Nuclear pore complex protein Nup107 (Nup107), Mus musculus (entries 1 to 156 of 312)

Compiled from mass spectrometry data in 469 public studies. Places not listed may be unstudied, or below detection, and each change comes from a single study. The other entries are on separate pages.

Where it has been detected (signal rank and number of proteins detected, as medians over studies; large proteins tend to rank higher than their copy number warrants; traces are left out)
ML-1 cells	no. 540 of 7000 (1 study)
activated CD4+ T cells	no. 540 of 4600 (2 studies, 400 to 690)
lymph node T cells	no. 730 of 7000 (1 study)
B16-F10 cells	no. 750 of 7400 (1 study)
MH22a cells	no. 700 of 6300 (1 study)
KP-1 cells	no. 570 of 3600 (1 study)
retinal progenitor cells	no. 650 of 4700 (1 study)
spermatogonia	no. 760 of 5900 (2 studies, 640 to 890)
Th17 cells	no. 760 of 4600 (2 studies, 390 to 1100)
NSC-34 cells	no. 900 of 6300 (1 study)
induced regulatory T cells	no. 700 of 3800 (1 study)
spermatocytes	no. 950 of 7000 (1 study)
somites	no. 1000 of 7500 (1 study)
T cells	no. 940 of 6100 (3 studies, 580 to 1400)
blood progenitor cells	no. 1100 of 8300 (1 study)
embryo head	no. 1000 of 7400 (1 study)
gastruloids	no. 870 of 5000 (1 study)
anterior presomitic mesoderm	no. 1100 of 7500 (1 study)
N9 microglia	no. 980 of 6300 (1 study)
Th2 cells	no. 1100 of 7200 (2 studies, 1000 to 1100)
posterior presomitic mesoderm	no. 1100 of 7400 (1 study)
cortical GFP-negative cells	no. 810 of 3900 (2 studies, 720 to 900)
mini-oocytes	no. 1000 of 6000 (1 study)
head	no. 1000 of 5800 (1 study)
fibroblasts	no. 1100 of 6400 (2 studies, 960 to 1200)
KPK cells	no. 820 of 3700 (1 study)
activated splenocytes	no. 980 of 5000 (1 study)
kidney medullary cells	no. 900 of 4200 (1 study)
pluripotent stem cells	no. 1200 of 7000 (1 study)
embryonic stem cells	no. 1000 of 4900 (26 studies, middle half 840 to 1200)
activated B cells	no. 1300 of 7800 (2 studies, 1000 to 1600)
lung fibroblasts	no. 1200 of 7100 (1 study)
CGR8 cells	no. 1100 of 6000 (1 study)
mIMCD-3 cells	no. 1100 of 5100 (2 studies, 1000 to 1100)
LLC cells	no. 1100 of 5500 (1 study)
embryo	no. 1100 of 5400 (2 studies, 960 to 1300)
cytotoxic T cells	no. 1300 of 6600 (5 studies, 880 to 1500)
B16 cells	no. 1200 of 5600 (1 study)
muscle satellite cells	no. 810 of 2700 (1 study)
colon epithelium (Mus musculus with Citrobacter rodentium)	no. 1300 of 6300 (1 study)
Neuro-2a cells	no. 1300 of 6900 (3 studies, 1200 to 1700)
spleen B cells	no. 1200 of 5900 (2 studies, 1100 to 1300)
CD8+ T cells	no. 1300 of 6500 (15 studies, middle half 710 to 1600)
naive CD8+ T cells	no. 1100 of 4700 (2 studies, 960 to 1200)
T-cell blasts	no. 1000 of 4100 (1 study)
AML cells	no. 1200 of 5600 (1 study)
pancreatic epithelial cells	no. 1200 of 5400 (1 study)
neocortex	no. 1200 of 5100 (1 study)
naive CD4+ T cells	no. 1000 of 3500 (4 studies, 590 to 1700)
MII oocytes	no. 1300 of 5200 (3 studies, 1100 to 1400)
colon epithelial cells	no. 1300 of 5800 (4 studies, 550 to 1700)
glomeruli	no. 1800 of 9700 (1 study)
CD4+ T cells	no. 1400 of 6600 (8 studies, middle half 1100 to 1800)
MutuDC cells	no. 1500 of 6400 (1 study)
Ba/F3 cells	no. 1300 of 4900 (3 studies, 1100 to 1500)
CLU177 cells	no. 1200 of 4100 (1 study)
blastocyst	no. 1300 of 4400 (3 studies, 1200 to 1400)
MEF cells	no. 1300 of 5100 (1 study)
spinal cord neural stem cells	no. 1400 of 5400 (1 study)
liver sinusoidal endothelial cells	no. 1500 of 6500 (1 study)
late 1-cell embryo	no. 1400 of 5200 (2 studies, 1300 to 1400)
immortalized macrophages	no. 1100 of 3400 (2 studies, 1000 to 1200)
LM3 cells	no. 1500 of 5800 (1 study)
lung adenocarcinoma cells	no. 1400 of 5500 (1 study)
forebrain excitatory neurons	no. 1300 of 4700 (1 study)
hepatocytes	no. 1600 of 7100 (2 studies, 1500 to 1800)
iKras PDAC cells	no. 1400 of 5100 (1 study)
tail tendon	no. 960 of 2300 (1 study)
full-grown oocytes	no. 1200 of 3800 (2 studies, 1100 to 1400)
thymus	no. 1800 of 7900 (2 studies, 1600 to 2000)
neural progenitor cells	no. 1400 of 4600 (2 studies, 1300 to 1500)
intestinal organoids	no. 1500 of 5300 (2 studies, 1400 to 1600)
late 2-cell embryo	no. 1500 of 5200 (2 studies, 1400 to 1600)
dorsal root ganglion	no. 1800 of 7900 (3 studies, 1300 to 4100)
bone marrow inflammatory monocytes	no. 1700 of 6700 (1 study)
J774A.1 cells	no. 1600 of 5900 (1 study)
cerebral microvessels	no. 1000 of 2300 (1 study)
BV-2 cells	no. 1600 of 6200 (3 studies, 1400 to 2500)
forebrain	no. 1800 of 7600 (1 study)
B cells	no. 1700 of 6000 (3 studies, 700 to 2100)
intestinal crypts	no. 1300 of 3800 (2 studies, 1100 to 1500)
hematopoietic progenitor cells	no. 1800 of 6600 (1 study)
cortical astrocytes	no. 1700 of 6500 (1 study)
hepatoma cells	no. 2000 of 8600 (1 study)
podocytes	no. 1600 of 5500 (2 studies, 1300 to 1900)
neural stem cells	no. 1300 of 3600 (4 studies, 950 to 1700)
Y1 cells	no. 1300 of 3400 (1 study)
cortical neurons (Mus musculus with West Nile virus)	no. 1500 of 4800 (1 study)
pre-B cells	no. 1200 of 3000 (2 studies, 980 to 1500)
Hepa 1-6 cells	no. 2000 of 7800 (1 study)
spleen T cells	no. 1300 of 3300 (1 study)
skin fibroblasts	no. 1700 of 5400 (1 study)
tenocytes	no. 1800 of 6200 (1 study)
bone marrow pro/pre-B cells	no. 1500 of 4200 (1 study)
microglia	no. 1800 of 6000 (9 studies, middle half 1600 to 2600)
IMG microglial cells	no. 2100 of 7700 (2 studies, 1800 to 2400)
cardiac outflow tract	no. 1900 of 6200 (1 study)
natural killer cells	no. 1600 of 4600 (2 studies, 1300 to 2000)
embryonic fibroblasts	no. 1800 of 5500 (23 studies, middle half 1200 to 2000)
neural retina	no. 1900 of 6200 (2 studies, 1700 to 2100)
spleen	no. 2100 of 7500 (9 studies, middle half 2000 to 2700)
preCFU-E bone marrow progenitors	no. 1600 of 4400 (1 study)
8-cell embryo	no. 1500 of 3900 (2 studies, 1400 to 1600)
BMA3.1A7 cells	no. 1800 of 5500 (1 study)
morula	no. 1600 of 4300 (2 studies)
EpH4 cells	no. 1000 of 1800 (1 study)
Pfa1 cells	no. 1600 of 4100 (1 study)
diaphragm	no. 1900 of 6100 (1 study)
ileum	no. 1900 of 6100 (1 study)
granulosa cells	no. 1400 of 3200 (1 study)
NIH-3T3 cells	no. 1900 of 5700 (5 studies, 1500 to 3600)
lung neutrophils	no. 1600 of 4000 (2 studies, 1500 to 1800)
spinal cord stem cell cultures	no. 1800 of 4900 (1 study)
gastric epithelial cells	no. 1700 of 4400 (1 study)
Pfa1 embryonic fibroblasts	no. 1400 of 2800 (1 study)
primary myoblasts	no. 1900 of 5000 (2 studies, 1300 to 2500)
ovary	no. 2200 of 6900 (2 studies, 1400 to 3100)
immortalized bone marrow-derived macrophages	no. 1800 of 4400 (5 studies, 1100 to 2200)
spinal cord macrophages	no. 2500 of 8400 (1 study)
muscle stem cells	no. 2100 of 5900 (2 studies, 1900 to 2300)
glomerular endothelial cells	no. 1700 of 4000 (1 study)
paw skin	no. 2300 of 6900 (2 studies, 1600 to 2900)
distal colon	no. 2100 of 6000 (1 study)
lung tumor	no. 1900 of 5000 (2 studies, 1900 to 2000)
leukemia stem cells	no. 2100 of 6100 (2 studies, 1800 to 2400)
C2C12 cells	no. 2100 of 6100 (2 studies)
AML12 cells	no. 1800 of 4100 (3 studies, 1700 to 2700)
alveolar type 2 cells	no. 1700 of 3700 (1 study)
osteoclasts	no. 1600 of 3400 (1 study)
preMegE bone marrow progenitors	no. 1800 of 4200 (1 study)
bone marrow neutrophils	no. 1700 of 3700 (4 studies, 630 to 1900)
pancreatic islets	no. 2600 of 8400 (3 studies, 2400 to 3400)
proximal colon	no. 2200 of 5900 (1 study)
MIN6 cells	no. 2100 of 5600 (2 studies, 1700 to 2600)
inhibitory forebrain neurons	no. 1800 of 3800 (1 study)
activated T cells	no. 1400 of 2300 (1 study)
colon (Mus musculus with Citrobacter rodentium)	no. 2000 of 4700 (1 study)
preosteoclasts	no. 2100 of 5600 (1 study)
CT26 cells	no. 1300 of 2100 (1 study)
astrocytes	no. 2400 of 6800 (2 studies, 1800 to 2900)
reprogrammed hepatocytes	no. 1800 of 3800 (1 study)
small cell lung cancer cells	no. 2200 of 5700 (1 study)
round spermatids	no. 2300 of 6100 (2 studies, 1700 to 2800)
2-cell embryo	no. 1400 of 2200 (1 study)
blood myeloid cells	no. 2300 of 6000 (1 study)
bone marrow	no. 2600 of 7600 (2 studies, 2500 to 2700)
GT1-7 cells	no. 1900 of 4200 (1 study)
lung tumor-derived cells	no. 1300 of 1800 (1 study)
bone marrow-derived macrophages	no. 2300 of 6200 (8 studies, middle half 1900 to 2800)
sciatic nerve	no. 2400 of 6700 (4 studies, 1600 to 3800)
RAW264.7 cells	no. 2200 of 5300 (3 studies, 2100 to 2300)
back skin	no. 1800 of 3600 (1 study)
peritoneal mast cells	no. 2100 of 4700 (1 study)
liver endothelial cells	no. 1900 of 4100 (1 study)
forearm bone	no. 2400 of 6400 (1 study)
mammary tumor cells	no. 1600 of 2700 (1 study)